Escherichia coli qseB (Transcriptional regulatory protein QseB)

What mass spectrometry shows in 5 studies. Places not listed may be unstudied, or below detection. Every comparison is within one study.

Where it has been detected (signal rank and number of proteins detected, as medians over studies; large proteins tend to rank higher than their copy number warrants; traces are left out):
cultured cells (Escherichia coli with Escherichia virus T7) [no. 1500 of 2700 (1 study)]
biofilm [no. 1600 of 2300 (1 study)]

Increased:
cystobactamid-resistant mutant vs wild type [Escherichia coli clinical isolate 1 cultured to early stationary phase]: 40x (n=4)
cystobactamid-resistant mutant vs wild type [Escherichia coli clinical isolate 2 cultured to early stationary phase]: 42x (n=4)
cystobactamid-resistant mutant vs wild type [Escherichia coli clinical isolate 3 cultured to early stationary phase]: 270x (n=4)
tolC ybjP double deletion vs wild type, exponential phase [Escherichia coli BW25113 cells grown in Mueller Hinton broth, exponential phase]: 2.6x (n=3)
tolC ybjP double deletion vs wild type, stationary phase [Escherichia coli BW25113 cells grown in Mueller Hinton broth, stationary phase]: 2.1x (n=3)

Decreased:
hfq deletion vs wild type [Escherichia coli K-12 MG1655 cells grown in Gutnick minimal medium and nitrogen-starved for 24 h]: 1.4x (n=3)